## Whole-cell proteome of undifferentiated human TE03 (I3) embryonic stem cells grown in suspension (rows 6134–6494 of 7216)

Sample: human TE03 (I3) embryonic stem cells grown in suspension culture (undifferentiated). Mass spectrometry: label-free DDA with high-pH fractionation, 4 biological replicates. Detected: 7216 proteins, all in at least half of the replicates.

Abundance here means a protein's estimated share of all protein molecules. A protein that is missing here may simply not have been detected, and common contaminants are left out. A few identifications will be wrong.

rank,gene,accession,protein_name,abundance (ppm),found_in
6134,SENP1,Q9P0U3,Sentrin-specific protease 1,1.9,4/4
6135,MRC2,Q9UBG0,C-type mannose receptor 2,1.9,4/4
6136,MBTD1,Q05BQ5,MBT domain-containing protein 1,1.9,3/4
6137,PLCB4,Q15147,"1-phosphatidylinositol 4,5-bisphosphate phosphodiesterase beta-4",1.9,4/4
6138,RASSF4,Q9H2L5,Ras association domain-containing protein 4,1.9,4/4
6139,TMEM68,Q96MH6,DGAT1/2-independent enzyme synthesizing storage lipids,1.9,3/4
6140,SGO2,Q562F6,Shugoshin 2,1.9,4/4
6141,PLXNA1/PLXNA3,Q9UIW2,Plexin-A1,1.9,4/4
6142,FRMD8,Q9BZ67,FERM domain-containing protein 8,1.9,3/4
6143,CLCN3,P51790,H(+)/Cl(-) exchange transporter 3,1.9,4/4
6144,ZNF618,Q5T7W0,Zinc finger protein 618,1.9,4/4
6145,BLTP3A,Q6BDS2,Bridge-like lipid transfer protein family member 3A,1.9,4/4
6146,CDCA7,Q9BWT1,Cell division cycle-associated protein 7,1.9,3/4
6147,WDR35,Q9P2L0,WD repeat-containing protein 35,1.9,4/4
6148,PHLDB1,Q86UU1,Pleckstrin homology-like domain family B member 1,1.9,4/4
6149,PPP1R18,Q6NYC8,Phostensin,1.9,4/4
6150,FOXO1,Q12778,Forkhead box protein O1,1.9,4/4
6151,RUNX1T1,Q06455,Protein CBFA2T1,1.9,3/4
6152,ZNF398,Q8TD17,Zinc finger protein 398,1.9,4/4
6153,CMBL,Q96DG6,Carboxymethylenebutenolidase homolog,1.9,4/4
6154,CDT1,Q9H211,DNA replication factor Cdt1,1.9,4/4
6155,SETX,Q7Z333,Probable helicase senataxin,1.8,4/4
6156,FHIP1A,Q05DH4,FHF complex subunit HOOK-interacting protein 1A,1.8,4/4
6157,KNL1,Q8NG31,Outer kinetochore KNL1 complex subunit KNL1,1.8,4/4
6158,HERC2,O95714,E3 ubiquitin-protein ligase HERC2,1.8,4/4
6159,TEDC1,Q86SX3,Tubulin epsilon and delta complex protein 1,1.8,4/4
6160,TEPSIN,Q96N21,AP-4 complex accessory subunit Tepsin,1.8,4/4
6161,RBSN,Q9H1K0,Rabenosyn-5,1.8,4/4
6162,KLHL12,Q53G59,Kelch-like protein 12,1.8,4/4
6163,PTPRS,Q13332,Receptor-type tyrosine-protein phosphatase S,1.8,4/4
6164,MAPK8IP3,Q9UPT6,C-Jun-amino-terminal kinase-interacting protein 3,1.8,4/4
6165,FNDC3A,Q9Y2H6,Fibronectin type-III domain-containing protein 3A,1.8,4/4
6166,C6orf132,Q5T0Z8,Uncharacterized protein C6orf132,1.8,4/4
6167,SNX18,Q96RF0,Sorting nexin-18,1.8,3/4
6168,PLPP6,Q8IY26,Polyisoprenoid diphosphate/phosphate phosphohydrolase PLPP6,1.8,2/4
6169,CENPE,Q02224,Centromere-associated protein E,1.8,4/4
6170,TRMU,O75648,Mitochondrial tRNA-specific 2-thiouridylase 1,1.8,4/4
6171,TCTN3,Q6NUS6,Tectonic-3,1.8,4/4
6172,PTGFRN,Q9P2B2,Prostaglandin F2 receptor negative regulator,1.8,4/4
6173,SLFN5,Q08AF3,Schlafen family member 5,1.8,4/4
6174,DIPK1B,Q5VUD6,Divergent protein kinase domain 1B,1.8,4/4
6175,SIX4,Q9UIU6,Homeobox protein SIX4,1.8,3/4
6176,NCOR2,Q9Y618,Nuclear receptor corepressor 2,1.8,4/4
6177,CANT1,Q8WVQ1,Soluble calcium-activated nucleotidase 1,1.8,4/4
6178,KIAA1549,Q9HCM3,UPF0606 protein KIAA1549,1.8,4/4
6179,SIAE,Q9HAT2,Sialate O-acetylesterase,1.8,3/4
6180,PRKD3,O94806,Serine/threonine-protein kinase D3,1.8,4/4
6181,FBXO11,Q86XK2,F-box only protein 11,1.8,4/4
6182,MCC,P23508,Colorectal mutant cancer protein,1.8,3/4
6183,ANOS1,P23352,Anosmin-1,1.8,4/4
6184,KMT2B,Q9UMN6,Histone-lysine N-methyltransferase 2B,1.8,4/4
6185,SH3GL2,Q99962,Endophilin-A1,1.8,4/4
6186,AEBP1,Q8IUX7,Adipocyte enhancer-binding protein 1,1.8,4/4
6187,MYBL2,P10244,Myb-related protein B,1.8,4/4
6188,PTPRK,Q15262,Receptor-type tyrosine-protein phosphatase kappa,1.8,4/4
6189,GON4L,Q3T8J9,GON-4-like protein,1.8,4/4
6190,SMG6,Q86US8,Telomerase-binding protein EST1A,1.8,4/4
6191,ARSK,Q6UWY0,Arylsulfatase K,1.8,4/4
6192,FGD6,Q6ZV73,"FYVE, RhoGEF and PH domain-containing protein 6",1.8,4/4
6193,CHMP7,Q8WUX9,Charged multivesicular body protein 7,1.8,4/4
6194,NDRG1,Q92597,Protein NDRG1,1.8,3/4
6195,DENND1A,Q8TEH3,DENN domain-containing protein 1A,1.8,3/4
6196,CAMSAP2,Q08AD1,Calmodulin-regulated spectrin-associated protein 2,1.8,4/4
6197,ADAT3,Q96EY9,Probable inactive tRNA-specific adenosine deaminase-like protein 3,1.8,4/4
6198,LZTS2,Q9BRK4,Leucine zipper putative tumor suppressor 2,1.8,4/4
6199,ZBTB21,Q9ULJ3,Zinc finger and BTB domain-containing protein 21,1.8,4/4
6200,SACS,Q9NZJ4,Sacsin,1.8,4/4
6201,R3HDM2,Q9Y2K5,R3H domain-containing protein 2,1.8,4/4
6202,FBXO5,Q9UKT4,F-box only protein 5,1.8,4/4
6203,DEPDC1B,Q8WUY9,DEP domain-containing protein 1B,1.8,4/4
6204,SPTBN2,O15020,"Spectrin beta chain, non-erythrocytic 2",1.7,4/4
6205,URB1,O60287,Nucleolar pre-ribosomal-associated protein 1,1.7,4/4
6206,CUL7,Q14999,Cullin-7,1.7,4/4
6207,DDX11L8/DDX12P/DDX11,A8MPP1,Putative ATP-dependent DNA helicase DDX11-like protein 8,1.7,4/4
6208,KLF13,Q9Y2Y9,Krueppel-like factor 13,1.7,4/4
6209,LRR1,Q96L50,Leucine-rich repeat protein 1,1.7,4/4
6210,FANCB,Q8NB91,Fanconi anemia group B protein,1.7,4/4
6211,KLF12,Q9Y4X4,Krueppel-like factor 12,1.7,3/4
6212,ATF6,P18850,Cyclic AMP-dependent transcription factor ATF-6 alpha,1.7,4/4
6213,TESMIN,Q9Y4I5,Tesmin,1.7,3/4
6214,ZFYVE19,Q96K21,Abscission/NoCut checkpoint regulator,1.7,4/4
6215,MPC2,O95563,Mitochondrial pyruvate carrier 2,1.7,3/4
6216,EURL,Q9NYK6,Protein EURL homolog,1.7,4/4
6217,MED31,Q9Y3C7,Mediator of RNA polymerase II transcription subunit 31,1.7,4/4
6218,PSEN2,P49810,Presenilin-2,1.7,4/4
6219,RCOR3,Q9P2K3,REST corepressor 3,1.7,3/4
6220,NF2,P35240,Merlin,1.7,4/4
6221,FHIP2B,Q86V87,FHF complex subunit HOOK-interacting protein 2B,1.7,3/4
6222,OXSM,Q9NWU1,"3-oxoacyl-[acyl-carrier-protein] synthase, mitochondrial",1.7,4/4
6223,COL1A1,P02452,Collagen alpha-1(I) chain,1.7,4/4
6224,MPP7,Q5T2T1,MAGUK p55 subfamily member 7,1.7,4/4
6225,FAT3,Q8TDW7,Protocadherin Fat 3,1.7,4/4
6226,CCNYL1,Q8N7R7,Cyclin-Y-like protein 1,1.7,4/4
6227,KLC3,Q6P597,Kinesin light chain 3,1.7,2/4
6228,NLGN4X/NLGN4Y/NLGN2/…,Q8N0W4,"Neuroligin-4, X-linked",1.7,4/4
6229,HAS3,O00219,Hyaluronan synthase 3,1.7,4/4
6230,SH2B1,Q9NRF2,SH2B adapter protein 1,1.7,4/4
6231,RECQL5,O94762,ATP-dependent DNA helicase Q5,1.7,4/4
6232,CKAP2L,Q8IYA6,Cytoskeleton-associated protein 2-like,1.7,4/4
6233,SIRT2,Q8IXJ6,NAD-dependent protein deacetylase sirtuin-2,1.7,4/4
6234,PATJ,Q8NI35,InaD-like protein,1.7,4/4
6235,RBFA,Q8N0V3,"Putative ribosome-binding factor A, mitochondrial",1.7,3/4
6236,INO80D,Q53TQ3,INO80 complex subunit D,1.7,4/4
6237,TRDMT1,O14717,tRNA (cytosine(38)-C(5))-methyltransferase,1.7,3/4
6238,EFR3A,Q14156,Protein EFR3 homolog A,1.7,4/4
6239,XPO6,Q96QU8,Exportin-6,1.7,4/4
6240,MAP2K5,Q13163,Dual specificity mitogen-activated protein kinase kinase 5,1.7,4/4
6241,TSC22D3,Q99576,TSC22 domain family protein 3,1.7,4/4
6242,RWDD3,Q9Y3V2,RWD domain-containing protein 3,1.7,4/4
6243,PKD2,Q13563,Polycystin-2,1.7,3/4
6244,ACSM3,Q53FZ2,"Acyl-coenzyme A synthetase ACSM3, mitochondrial",1.7,4/4
6245,MAOA,P21397,Amine oxidase [flavin-containing] A,1.7,3/4
6246,PI4K2B,Q8TCG2,Phosphatidylinositol 4-kinase type 2-beta,1.7,4/4
6247,LMO7,Q8WWI1,LIM domain only protein 7,1.7,4/4
6248,SASH1,O94885,SAM and SH3 domain-containing protein 1,1.7,4/4
6249,GDPGP1,Q6ZNW5,GDP-D-glucose phosphorylase 1,1.7,4/4
6250,NFE2L1,Q14494,Endoplasmic reticulum membrane sensor NFE2L1,1.7,3/4
6251,TWNK,Q96RR1,Twinkle mtDNA helicase,1.7,4/4
6252,CDK8/CDK19,P49336,Cyclin-dependent kinase 8,1.7,4/4
6253,CDC42EP1,Q00587,Cdc42 effector protein 1,1.7,4/4
6254,RANGRF,Q9HD47,Ran guanine nucleotide release factor,1.7,4/4
6255,TMEM59,Q9BXS4,Transmembrane protein 59,1.7,4/4
6256,HEATR5A,Q86XA9,HEAT repeat-containing protein 5A,1.7,4/4
6257,NMT2,O60551,Glycylpeptide N-tetradecanoyltransferase 2,1.7,4/4
6258,PRDM10,Q9NQV6,PR domain zinc finger protein 10,1.7,4/4
6259,ZBTB2,Q8N680,Zinc finger and BTB domain-containing protein 2,1.6,3/4
6260,RPGR,Q92834,X-linked retinitis pigmentosa GTPase regulator,1.6,4/4
6261,RSPRY1,Q96DX4,RING finger and SPRY domain-containing protein 1,1.6,3/4
6262,CXXC5,Q7LFL8,CXXC-type zinc finger protein 5,1.6,3/4
6263,STK10,O94804,Serine/threonine-protein kinase 10,1.6,4/4
6264,TASOR2,Q5VWN6,Protein TASOR 2,1.6,4/4
6265,ABCB8,Q9NUT2,Mitochondrial potassium channel ATP-binding subunit,1.6,4/4
6266,CDCP1,Q9H5V8,CUB domain-containing protein 1,1.6,4/4
6267,KRAS,P01116,GTPase KRas,1.6,3/4
6268,CTNNA2,P26232,Catenin alpha-2,1.6,4/4
6269,MTBP,Q96DY7,Mdm2-binding protein,1.6,4/4
6270,CDKN1C,P49918,Cyclin-dependent kinase inhibitor 1C,1.6,3/4
6271,ZBTB7B,O15156,Zinc finger and BTB domain-containing protein 7B,1.6,3/4
6272,FCSK,Q8N0W3,L-fucose kinase,1.6,4/4
6273,PLEKHM2,Q8IWE5,Pleckstrin homology domain-containing family M member 2,1.6,4/4
6274,PRKCQ,Q04759,Protein kinase C theta type,1.6,4/4
6275,RWDD4,Q6NW29,RWD domain-containing protein 4,1.6,3/4
6276,MTMR10,Q9NXD2,Myotubularin-related protein 10,1.6,4/4
6277,CWF19L2,Q2TBE0,CWF19-like protein 2,1.6,4/4
6278,PHKA1,P46020,"Phosphorylase b kinase regulatory subunit alpha, skeletal muscle isoform",1.6,4/4
6279,CAPN6,Q9Y6Q1,Calpain-6,1.6,4/4
6280,LCMT2,O60294,tRNA wybutosine-synthesizing protein 4,1.6,4/4
6281,TONSL,Q96HA7,Tonsoku-like protein,1.6,4/4
6282,TRIM22,Q8IYM9,E3 ubiquitin-protein ligase TRIM22,1.6,4/4
6283,PDE4DIP,Q5VU43,Myomegalin,1.6,4/4
6284,PIP5K1A,Q99755,Phosphatidylinositol 4-phosphate 5-kinase type-1 alpha,1.6,3/4
6285,RPS10-NUDT3,S4R435,Small ribosomal subunit protein eS10,1.6,4/4
6286,UNC5B,Q8IZJ1,Netrin receptor UNC5B,1.6,4/4
6287,KIF3A,Q9Y496,Kinesin-like protein KIF3A,1.6,4/4
6288,PIBF1,Q8WXW3,Progesterone-induced-blocking factor 1,1.6,4/4
6289,ENDOG,Q14249,"Endonuclease G, mitochondrial",1.6,4/4
6290,PAGR1,Q9BTK6,PAXIP1-associated glutamate-rich protein 1,1.6,2/4
6291,SLC12A4/SLC12A6,Q9UP95,Solute carrier family 12 member 4,1.6,4/4
6292,PPP3CC,P48454,Serine/threonine-protein phosphatase 2B catalytic subunit gamma isoform,1.6,4/4
6293,AP4M1,O00189,AP-4 complex subunit mu-1,1.6,4/4
6294,EML3,Q32P44,Echinoderm microtubule-associated protein-like 3,1.6,4/4
6295,FBXO42,Q6P3S6,F-box only protein 42,1.6,4/4
6296,NRDE2,Q9H7Z3,Nuclear exosome regulator NRDE2,1.6,4/4
6297,ZNF318,Q5VUA4,Zinc finger protein 318,1.6,4/4
6298,RCCD1,A6NED2,RCC1 domain-containing protein 1,1.6,4/4
6299,KLHL11,Q9NVR0,Kelch-like protein 11,1.6,4/4
6300,SHANK2,Q9UPX8,SH3 and multiple ankyrin repeat domains protein 2,1.6,4/4
6301,SNAP47,Q5SQN1,Synaptosomal-associated protein 47,1.6,3/4
6302,NPRL3,Q12980,GATOR1 complex protein NPRL3,1.6,4/4
6303,RNF169,Q8NCN4,E3 ubiquitin-protein ligase RNF169,1.5,4/4
6304,COL4A2,P08572,Collagen alpha-2(IV) chain,1.5,4/4
6305,NRBP2,Q9NSY0,Nuclear receptor-binding protein 2,1.5,4/4
6306,MBTPS2,O43462,Membrane-bound transcription factor site-2 protease,1.5,3/4
6307,RSBN1L,Q6PCB5,Lysine-specific demethylase RSBN1L,1.5,4/4
6308,ABR,Q12979,Active breakpoint cluster region-related protein,1.5,3/4
6309,BAZ2B,Q9UIF8,Bromodomain adjacent to zinc finger domain protein 2B,1.5,4/4
6310,DTX3L,Q8TDB6,E3 ubiquitin-protein ligase DTX3L,1.5,4/4
6311,FLT1,P17948,Vascular endothelial growth factor receptor 1,1.5,4/4
6312,EFNB2,P52799,Ephrin-B2,1.5,3/4
6313,TTPAL,Q9BTX7,Alpha-tocopherol transfer protein-like,1.5,3/4
6314,RGPD5/RGPD8,Q99666,RANBP2-like and GRIP domain-containing protein 5/6,1.5,4/4
6315,TPST2,O60704,Protein-tyrosine sulfotransferase 2,1.5,4/4
6316,ZNF430,Q9H8G1,Zinc finger protein 430,1.5,4/4
6317,ILRUN,Q9H6K1,Protein ILRUN,1.5,4/4
6318,TRAF3IP1,Q8TDR0,TRAF3-interacting protein 1,1.5,4/4
6319,DAPK1,P53355,Death-associated protein kinase 1,1.5,4/4
6320,NFATC4,Q14934,"Nuclear factor of activated T-cells, cytoplasmic 4",1.5,4/4
6321,TMEM132A,Q24JP5,Transmembrane protein 132A,1.5,4/4
6322,CCDC88C,Q9P219,Protein Daple,1.5,4/4
6323,DENND11,A4D1U4,DENN domain-containing protein 11,1.5,4/4
6324,KBTBD7,Q8WVZ9,Kelch repeat and BTB domain-containing protein 7,1.5,3/4
6325,RUFY2,Q8WXA3,RUN and FYVE domain-containing protein 2,1.5,4/4
6326,WWP2,O00308,NEDD4-like E3 ubiquitin-protein ligase WWP2,1.5,3/4
6327,FAM20B,O75063,Glycosaminoglycan xylosylkinase,1.5,4/4
6328,ZBTB43,O43298,Zinc finger and BTB domain-containing protein 43,1.5,4/4
6329,SYT7,O43581,Synaptotagmin-7,1.5,4/4
6330,PPP2R3B,Q9Y5P8,Serine/threonine-protein phosphatase 2A regulatory subunit B'' subunit beta,1.5,4/4
6331,SERPINB5,P36952,Serpin B5,1.5,4/4
6332,UNC79,Q9P2D8,Protein unc-79 homolog,1.5,4/4
6333,GRAMD2B,Q96HH9,GRAM domain-containing protein 2B,1.5,4/4
6334,TGFBR1,P36897,TGF-beta receptor type-1,1.5,4/4
6335,PEX6,Q13608,Peroxisomal ATPase PEX6,1.5,3/4
6336,KCTD3,Q9Y597,BTB/POZ domain-containing protein KCTD3,1.5,4/4
6337,ST7,Q9NRC1,Suppressor of tumorigenicity 7 protein,1.5,3/4
6338,C2CD4C,Q8TF44,C2 calcium-dependent domain-containing protein 4C,1.5,4/4
6339,INPP1,P49441,Inositol polyphosphate 1-phosphatase,1.5,4/4
6340,CCDC174,Q6PII3,Coiled-coil domain-containing protein 174,1.5,4/4
6341,KANK1,Q14678,KN motif and ankyrin repeat domain-containing protein 1,1.5,4/4
6342,AHDC1,Q5TGY3,Transcription factor Gibbin,1.5,4/4
6343,TBCEL,Q5QJ74,Tubulin-specific chaperone cofactor E-like protein,1.5,4/4
6344,ZRSR2P1/ZRSR2,Q15695,U2 small nuclear ribonucleoprotein auxiliary factor 35 kDa subunit-related protein 1,1.5,4/4
6345,THAP4,Q8WY91,Peroxynitrite isomerase THAP4,1.5,4/4
6346,EEF2KMT/FAM86B1/FAM86B2,Q96G04,Protein-lysine N-methyltransferase EEF2KMT,1.5,3/4
6347,TAOK2,Q9UL54,Serine/threonine-protein kinase TAO2,1.5,4/4
6348,SOS1,Q07889,Son of sevenless homolog 1,1.5,4/4
6349,SIK2,Q9H0K1,Serine/threonine-protein kinase SIK2,1.5,4/4
6350,NFKBIB,Q15653,NF-kappa-B inhibitor beta,1.5,3/4
6351,TOR3A,Q9H497,Torsin-3A,1.5,4/4
6352,PTP4A3,O75365,Protein tyrosine phosphatase type IVA 3,1.5,4/4
6353,EPB41L3,Q9Y2J2,Band 4.1-like protein 3,1.5,4/4
6354,VASN,Q6EMK4,Vasorin,1.5,3/4
6355,RBBP8,Q99708,DNA endonuclease RBBP8,1.5,4/4
6356,TRIT1,Q9H3H1,tRNA dimethylallyltransferase,1.5,4/4
6357,MTRR,Q9UBK8,Methionine synthase reductase,1.5,4/4
6358,B3GLCT,Q6Y288,"Beta-1,3-glucosyltransferase",1.4,3/4
6359,USP34,Q70CQ2,Ubiquitin carboxyl-terminal hydrolase 34,1.4,4/4
6360,KIF1B,O60333,Kinesin-like protein KIF1B,1.4,4/4
6361,BRSK2,Q8IWQ3,Serine/threonine-protein kinase BRSK2,1.4,4/4
6362,UQCC3,Q6UW78,Ubiquinol-cytochrome-c reductase complex assembly factor 3,1.4,3/4
6363,KANSL3,Q9P2N6,KAT8 regulatory NSL complex subunit 3,1.4,4/4
6364,ZNF691,Q5VV52,Zinc finger protein 691,1.4,4/4
6365,FOXD3/FOXL1/FOXQ1/…,Q9UJU5,Forkhead box protein D3,1.4,4/4
6366,ZSCAN25,Q6NSZ9,Zinc finger and SCAN domain-containing protein 25,1.4,4/4
6367,DIS3L,Q8TF46,DIS3-like exonuclease 1,1.4,4/4
6368,IMPDH1,P20839,Inosine-5'-monophosphate dehydrogenase 1,1.4,3/4
6369,USP44,Q9H0E7,Ubiquitin carboxyl-terminal hydrolase 44,1.4,4/4
6370,RALGAPA2,Q2PPJ7,Ral GTPase-activating protein subunit alpha-2,1.4,4/4
6371,LRRC4B,Q9NT99,Leucine-rich repeat-containing protein 4B,1.4,4/4
6372,DOP1B,Q9Y3R5,Protein DOP1B,1.4,4/4
6373,FBXW9,Q5XUX1,F-box/WD repeat-containing protein 9,1.4,4/4
6374,HECTD4,Q9Y4D8,Probable E3 ubiquitin-protein ligase HECTD4,1.4,4/4
6375,ERF,P50548,ETS domain-containing transcription factor ERF,1.4,4/4
6376,ARHGAP5,Q13017,Rho GTPase-activating protein 5,1.4,4/4
6377,USP1,O94782,Ubiquitin carboxyl-terminal hydrolase 1,1.4,4/4
6378,LRRC14,Q15048,Leucine-rich repeat-containing protein 14,1.4,3/4
6379,NCOR1,O75376,Nuclear receptor corepressor 1,1.4,4/4
6380,SCNN1A,P37088,Epithelial sodium channel subunit alpha,1.4,3/4
6381,ARHGAP26,Q9UNA1,Rho GTPase-activating protein 26,1.4,4/4
6382,SNTB1,Q13884,Beta-1-syntrophin,1.4,4/4
6383,EIF2AK3,Q9NZJ5,Eukaryotic translation initiation factor 2-alpha kinase 3,1.4,4/4
6384,ZNF592,Q92610,Zinc finger protein 592,1.4,4/4
6385,MSANTD2,Q6P1R3,Myb/SANT-like DNA-binding domain-containing protein 2,1.4,4/4
6386,DNM1,Q05193,Dynamin-1,1.4,4/4
6387,EPC1,Q9H2F5,Enhancer of polycomb homolog 1,1.4,4/4
6388,NAV2,Q8IVL1,Neuron navigator 2,1.4,4/4
6389,DONSON,Q9NYP3,Protein downstream neighbor of Son,1.4,4/4
6390,DPY19L4,Q7Z388,Probable C-mannosyltransferase DPY19L4,1.4,3/4
6391,MTHFR,P42898,Methylenetetrahydrofolate reductase (NADPH),1.4,4/4
6392,CARMIL2,Q6F5E8,"Capping protein, Arp2/3 and myosin-I linker protein 2",1.4,4/4
6393,CLEC16A,Q2KHT3,Protein CLEC16A,1.4,4/4
6394,ROR1,Q01973,Inactive tyrosine-protein kinase transmembrane receptor ROR1,1.4,4/4
6395,TTC31,Q49AM3,Tetratricopeptide repeat protein 31,1.4,4/4
6396,RND3,P61587,Rho-related GTP-binding protein RhoE,1.4,4/4
6397,FBXO45,P0C2W1,F-box/SPRY domain-containing protein 1,1.4,3/4
6398,ZFTRAF1,P0DTL6,Zinc finger TRAF-type-containing protein 1,1.4,4/4
6399,CPE,P16870,Carboxypeptidase E,1.4,3/4
6400,ATRN,O75882,Attractin,1.4,4/4
6401,ZBTB9,Q96C00,Zinc finger and BTB domain-containing protein 9,1.4,4/4
6402,CARD11,Q9BXL7,Caspase recruitment domain-containing protein 11,1.4,4/4
6403,RABGAP1L,Q5R372,Rab GTPase-activating protein 1-like,1.4,4/4
6404,RC3H1,Q5TC82,Roquin-1,1.4,3/4
6405,IP6K1,Q92551,Inositol hexakisphosphate kinase 1,1.4,4/4
6406,PAFAH2,Q99487,"Platelet-activating factor acetylhydrolase 2, cytoplasmic",1.4,4/4
6407,ZNF362,Q5T0B9,Zinc finger protein 362,1.4,4/4
6408,TGFBRAP1,Q8WUH2,Transforming growth factor-beta receptor-associated protein 1,1.4,4/4
6409,SPICE1,Q8N0Z3,Spindle and centriole-associated protein 1,1.4,4/4
6410,CCDC186,Q7Z3E2,Coiled-coil domain-containing protein 186,1.4,4/4
6411,NCKAP5L,Q9HCH0,Nck-associated protein 5-like,1.4,4/4
6412,ZCCHC9,Q8N567,Zinc finger CCHC domain-containing protein 9,1.4,4/4
6413,SIPA1,Q96FS4,Signal-induced proliferation-associated protein 1,1.3,4/4
6414,NID2,Q14112,Nidogen-2,1.3,4/4
6415,EGLN1,Q9GZT9,Egl nine homolog 1,1.3,3/4
6416,TMEM237,Q96Q45,Transmembrane protein 237,1.3,2/4
6417,ZBTB40,Q9NUA8,Zinc finger and BTB domain-containing protein 40,1.3,4/4
6418,SIL1,Q9H173,Nucleotide exchange factor SIL1,1.3,4/4
6419,DEF6,Q9H4E7,Differentially expressed in FDCP 6 homolog,1.3,3/4
6420,MAPKAP1,Q9BPZ7,Target of rapamycin complex 2 subunit MAPKAP1,1.3,4/4
6421,MCUR1,Q96AQ8,Mitochondrial calcium uniporter regulator 1,1.3,4/4
6422,UBOX5,O94941,RING finger protein 37,1.3,3/4
6423,CEP135,Q66GS9,Centrosomal protein of 135 kDa,1.3,4/4
6424,VPS41,P49754,Vacuolar protein sorting-associated protein 41 homolog,1.3,4/4
6425,SEC14L1,Q92503,SEC14-like protein 1,1.3,3/4
6426,FBXO9,Q9UK97,F-box only protein 9,1.3,4/4
6427,SNX14,Q9Y5W7,Sorting nexin-14,1.3,4/4
6428,BMP2K,Q9NSY1,BMP-2-inducible protein kinase,1.3,3/4
6429,ACOX3,O15254,Peroxisomal acyl-coenzyme A oxidase 3,1.3,4/4
6430,MYO18B,Q8IUG5,Unconventional myosin-XVIIIb,1.3,4/4
6431,CAPN7,Q9Y6W3,Calpain-7,1.3,4/4
6432,CLK3,P49761,Dual specificity protein kinase CLK3,1.3,3/4
6433,CCN2,P29279,CCN family member 2,1.3,4/4
6434,MCM10,Q7L590,Protein MCM10 homolog,1.3,4/4
6435,FILIP1,Q7Z7B0,Filamin-A-interacting protein 1,1.3,4/4
6436,TOP3A,Q13472,DNA topoisomerase 3-alpha,1.3,4/4
6437,EFCAB14,O75071,EF-hand calcium-binding domain-containing protein 14,1.3,4/4
6438,TCF3,P15923,Transcription factor E2-alpha,1.3,4/4
6439,DNAH5,Q8TE73,Dynein axonemal heavy chain 5,1.3,4/4
6440,UEVLD,Q8IX04,Ubiquitin-conjugating enzyme E2 variant 3,1.3,4/4
6441,BBX,Q8WY36,HMG box transcription factor BBX,1.3,4/4
6442,DDX60,Q8IY21,Probable ATP-dependent RNA helicase DDX60,1.3,4/4
6443,REST,Q13127,RE1-silencing transcription factor,1.3,4/4
6444,ITGA7,Q13683,Integrin alpha-7,1.3,4/4
6445,GNB4,Q9HAV0,Guanine nucleotide-binding protein subunit beta-4,1.3,4/4
6446,GLI2,P10070,Zinc finger protein GLI2,1.3,3/4
6447,TMEM131L,A2VDJ0,Transmembrane protein 131-like,1.3,4/4
6448,SBF1,O95248,Myotubularin-related protein 5,1.3,4/4
6449,FAM117B,Q6P1L5,Protein FAM117B,1.3,3/4
6450,KMT2A,Q03164,Histone-lysine N-methyltransferase 2A,1.3,4/4
6451,UNK,Q9C0B0,RING finger protein unkempt homolog,1.3,3/4
6452,PIKFYVE,Q9Y2I7,1-phosphatidylinositol 3-phosphate 5-kinase,1.3,4/4
6453,ATG2A,Q2TAZ0,Autophagy-related protein 2 homolog A,1.3,4/4
6454,MTCL1,Q9Y4B5,Microtubule cross-linking factor 1,1.3,4/4
6455,FGD5,Q6ZNL6,"FYVE, RhoGEF and PH domain-containing protein 5",1.3,4/4
6456,NYNRIN,Q9P2P1,Protein NYNRIN,1.3,4/4
6457,PRKCB,P05771,Protein kinase C beta type,1.3,2/4
6458,PLEKHA2,Q9HB19,Pleckstrin homology domain-containing family A member 2,1.3,4/4
6459,ZNF414,Q96IQ9,Zinc finger protein 414,1.3,3/4
6460,PABPC5,Q96DU9,Polyadenylate-binding protein 5,1.2,3/4
6461,SNX19,Q92543,Sorting nexin-19,1.2,4/4
6462,NHERF2,Q15599,Na(+)/H(+) exchange regulatory cofactor NHE-RF2,1.2,3/4
6463,SLC27A1,Q6PCB7,Long-chain fatty acid transport protein 1,1.2,4/4
6464,MED12,Q93074,Mediator of RNA polymerase II transcription subunit 12,1.2,4/4
6465,IRS2,Q9Y4H2,Insulin receptor substrate 2,1.2,4/4
6466,DPH7,Q9BTV6,Diphthine methyltransferase,1.2,4/4
6467,GATM,P50440,"Glycine amidinotransferase, mitochondrial",1.2,3/4
6468,LRRC8E,Q6NSJ5,Volume-regulated anion channel subunit LRRC8E,1.2,4/4
6469,ALAD,P13716,Delta-aminolevulinic acid dehydratase,1.2,4/4
6470,RIPK4,P57078,Receptor-interacting serine/threonine-protein kinase 4,1.2,4/4
6471,SNX16,P57768,Sorting nexin-16,1.2,4/4
6472,GSTM3,P21266,Glutathione S-transferase Mu 3,1.2,3/4
6473,AMBRA1,Q9C0C7,Activating molecule in BECN1-regulated autophagy protein 1,1.2,3/4
6474,NKTR,P30414,NK-tumor recognition protein,1.2,4/4
6475,CLSPN,Q9HAW4,Claspin,1.2,4/4
6476,KCNAB2,Q13303,Voltage-gated potassium channel subunit beta-2,1.2,3/4
6477,ENPP4,Q9Y6X5,Bis(5'-adenosyl)-triphosphatase ENPP4,1.2,4/4
6478,CAB39L,Q9H9S4,Calcium-binding protein 39-like,1.2,3/4
6479,DMXL2,Q8TDJ6,DmX-like protein 2,1.2,4/4
6480,PUS10,Q3MIT2,tRNA pseudouridine synthase Pus10,1.2,4/4
6481,HPS5,Q9UPZ3,BLOC-2 complex member HPS5,1.2,4/4
6482,AFTPH,Q6ULP2,Aftiphilin,1.2,4/4
6483,RAPGEF6,Q8TEU7,Rap guanine nucleotide exchange factor 6,1.2,4/4
6484,ZNF121,P58317,Zinc finger protein 121,1.2,3/4
6485,AMMECR1L,Q6DCA0,AMMECR1-like protein,1.2,3/4
6486,TEDC2,Q7L2K0,Tubulin epsilon and delta complex protein 2,1.2,3/4
6487,PTPRA,P18433,Receptor-type tyrosine-protein phosphatase alpha,1.2,4/4
6488,MAP3K2,Q9Y2U5,Mitogen-activated protein kinase kinase kinase 2,1.2,4/4
6489,ZFAND5,O76080,AN1-type zinc finger protein 5,1.2,2/4
6490,ABHD5,Q8WTS1,1-acylglycerol-3-phosphate O-acyltransferase ABHD5,1.2,4/4
6491,PLEKHA8,Q96JA3,Pleckstrin homology domain-containing family A member 8,1.2,4/4
6492,IRAK4,Q9NWZ3,Interleukin-1 receptor-associated kinase 4,1.2,4/4
6493,ICE1,Q9Y2F5,Little elongation complex subunit 1,1.2,4/4
6494,SIK3,Q9Y2K2,Serine/threonine-protein kinase SIK3,1.2,4/4